Title: Drosophila melanogaster CK01296, Translocon-associated protein subunit gamma

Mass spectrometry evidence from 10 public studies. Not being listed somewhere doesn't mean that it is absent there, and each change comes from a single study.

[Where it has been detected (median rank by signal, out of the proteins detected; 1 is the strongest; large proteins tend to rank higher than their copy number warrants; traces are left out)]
prepupa; rank 560 of 6900 (1 study)
whole body; rank 710 of 4300 (2 studies, 440 to 980)
larva; rank 900 of 5100 (2 studies, 860 to 950)
flight muscle; rank 760 of 2200 (1 study)
head; rank 1200 of 5100 (2 studies)
testis; rank 1800 of 5700 (1 study)

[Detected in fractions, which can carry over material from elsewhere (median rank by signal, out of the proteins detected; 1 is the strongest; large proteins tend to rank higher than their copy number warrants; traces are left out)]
Kc167 cells, nucleus; rank 170 of 3600 (1 study)
embryo, nucleus; rank 240 of 3600 (1 study)
S2 cells, lipid droplets; rank 480 of 4100 (1 study)

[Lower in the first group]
fat body of third instar Drosophila melanogaster larvae | POLγ exonuclease-deficient mtDNA mutator vs tamas wild-type control | 1.9× (n=4)